Title: Metallo-beta-lactamase domain-containing protein 1 (MBLAC1), Sus scrofa [A0A5G2R1J3]

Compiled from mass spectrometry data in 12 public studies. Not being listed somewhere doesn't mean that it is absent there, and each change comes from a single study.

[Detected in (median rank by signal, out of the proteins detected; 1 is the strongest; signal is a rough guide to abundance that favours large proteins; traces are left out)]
fermented sausage (Sus scrofa with Lactococcus lactis)	no. 380 of 1900 (1 study)
duodenum	no. 1400 of 3500 (1 study)
distal colon	no. 1800 of 3200 (1 study)
pancreas	no. 2500 of 6500 (2 studies, 2100 to 3000)
liver	no. 2400 of 5600 (1 study)
proximal colon	no. 1900 of 3500 (1 study)
lung	no. 2700 of 6100 (1 study)
skeletal muscle	no. 2000 of 3000 (1 study)
longissimus dorsi muscle	no. 2700 of 5100 (1 study)
endometrium	no. 3000 of 5100 (1 study)
pancreatic ductal organoids	no. 3800 of 8300 (1 study)
cerebral cortex	no. 2900 of 4600 (1 study)
lung	no. 3200 of 4600 (1 study)